== alyref, Aly/REF export factor, Danio rerio [A7MBY2] ==

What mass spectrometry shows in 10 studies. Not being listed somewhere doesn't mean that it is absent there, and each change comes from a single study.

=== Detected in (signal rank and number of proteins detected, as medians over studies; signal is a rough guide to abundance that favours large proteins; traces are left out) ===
  larval trunk — #340 of 5700 (1 study)
  endothelial cells — #440 of 2000 (1 study)
  liver — #750 of 5200 (1 study)
  testis — #410 of 1100 (1 study)
  larva — #850 of 3700 (2 studies, 810 to 880)
  PAC2 cells — #1300 of 6400 (1 study)
  atrium — #1300 of 5300 (1 study)
  embryo — #780 of 1500 (1 study)
  ventricle — #1500 of 5000 (1 study)
  sperm — #1400 of 4700 (1 study)

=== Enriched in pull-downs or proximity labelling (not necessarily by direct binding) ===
  AHA-labeled (4 mM, 48 h) vs unlabeled control, in BONCAT (DBCO-agarose click) pull-downs from whole zebrafish larvae: 3.9-fold (n=3)